Escherichia coli Ribosomal RNA small subunit methyltransferase E (rsmE)

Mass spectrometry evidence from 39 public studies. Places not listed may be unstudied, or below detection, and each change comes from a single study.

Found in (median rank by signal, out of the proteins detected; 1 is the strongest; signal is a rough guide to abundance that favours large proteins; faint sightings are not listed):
• cultured cells | rank 1000 of 2000 (33 studies, middle half 850 to 1200)
• cultured cells (Escherichia coli with Escherichia virus T7) | rank 1300 of 2700 (1 study)
• cultured cells (Escherichia coli with Escherichia phage hildybeyeler) | rank 1300 of 2400 (1 study)
• biofilm | rank 1600 of 2400 (1 study)

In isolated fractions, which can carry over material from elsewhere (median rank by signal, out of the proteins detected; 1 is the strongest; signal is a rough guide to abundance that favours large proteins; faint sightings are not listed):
• cultured cells, insoluble fraction | rank 450 of 2100 (1 study)
• cultured cells, soluble high molecular weight fraction | rank 540 of 1800 (1 study)

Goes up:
• 90 min outgrowth vs stationary phase (0 min) — Escherichia coli K-12 cells growing in LB — 4.7-fold (n=2)
• nitroxoline-resistant mutant M7 vs wild type — Escherichia coli ATCC 25922 grown to early stationary phase in Mueller-Hinton broth — 1.7-fold (n=4)
• nitroxoline-resistant mutant M10 vs wild type — Escherichia coli ATCC 25922 grown to early stationary phase in Mueller-Hinton broth — 1.7-fold (n=4)

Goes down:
• editing-deficient IleRS vs wild-type IleRS, both with clpB deletion and valine added — Escherichia coli K-12 cells — 1.6-fold (n=4)
• editing-deficient IleRS vs wild-type IleRS, both with clpB deletion and norvaline added — Escherichia coli K-12 cells — 1.5-fold (n=4)
• valine added vs no addition, editing-deficient IleRS with clpB deletion — Escherichia coli K-12 cells — 1.6-fold (n=4)
• norvaline added vs no addition, editing-deficient IleRS with clpB deletion — Escherichia coli K-12 cells — 1.7-fold (n=4)
• norvaline added vs no addition, editing-deficient IleRS — Escherichia coli K-12 cells — 1.5-fold (n=4)
• early stationary phase vs exponential phase — Escherichia coli K-12 DH5α cells grown in M9LB medium — 1.5-fold (n=3)